3,2-trans-enoyl-CoA isomerase, mitochondrial (ECI1) in Bos taurus

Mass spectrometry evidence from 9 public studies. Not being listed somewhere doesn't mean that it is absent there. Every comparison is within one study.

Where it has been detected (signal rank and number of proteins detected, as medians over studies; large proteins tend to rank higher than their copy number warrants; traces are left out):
cumulus cells: no. 430 of 2100 (1 study)
testis: no. 1200 of 4400 (1 study)
granulosa cells: no. 1400 of 4100 (1 study)
sperm: no. 1000 of 2000 (2 studies, 880 to 1200)
4-6 cell embryo: no. 1100 of 1600 (1 study)
anterior pituitary: no. 1700 of 3800 (1 study)
myoblasts: no. 2600 of 4800 (1 study)

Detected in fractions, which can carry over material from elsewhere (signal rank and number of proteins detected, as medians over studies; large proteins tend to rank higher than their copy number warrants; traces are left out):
heart, mitochondria: no. 220 of 3500 (1 study)